**cdc-5l Cell Division Cycle related in Caenorhabditis elegans [G5EFC4]**

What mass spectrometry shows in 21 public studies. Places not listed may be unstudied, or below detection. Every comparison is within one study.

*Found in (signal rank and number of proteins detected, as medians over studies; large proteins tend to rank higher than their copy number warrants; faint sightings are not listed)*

- embryo  #810 of 1900 (1 study)
- young adult  #1300 of 5200 (2 studies, 940 to 1700)
- gonad  #970 of 2500 (1 study)
- whole animal  #1400 of 5000 (3 studies, 1100 to 1900)
- whole organism  #1700 of 4500 (5 studies, 1300 to 1800)
- dauer larva  #1700 of 3100 (1 study)
- larva  #1800 of 3300 (1 study)
- whole body  #2600 of 5100 (4 studies, 1800 to 3000)

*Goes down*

- single whole adult Caenorhabditis elegans worms; adult day 5 vs adult day 1: 1.7x (n=11)
- soluble fraction of lysate from non-synchronized hsp-17 deletion Caenorhabditis elegans heated at 37 °C; added Hsp17 vs no added chaperone: 1.9x (n=4)
- insoluble fraction of lysate from non-synchronized hsp-17 deletion Caenorhabditis elegans heated at 37 °C; added Sip1 vs no added chaperone: 1.6x (n=4)

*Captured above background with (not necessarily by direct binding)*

- streptavidin bead pull-downs from gravid adult Caenorhabditis elegans lysate; unmodified C RNA bait vs beads only: quantified only in unmodified C (n=3)
- anti-GFP nanobody pull-downs from embryo extracts of C. elegans expressing GFP-3xFLAG-CMTR-1; GFP-CMTR-1 pull-down vs control beads: 12x (n=4)

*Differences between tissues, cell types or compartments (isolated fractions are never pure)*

- Caenorhabditis elegans; gonad vs intestine, single-worm tissue: quantified only in gonad, 1 worm (n=6)
- Caenorhabditis elegans; gonad vs intestine, tissue pooled from five worms: 9.1x higher (n=4)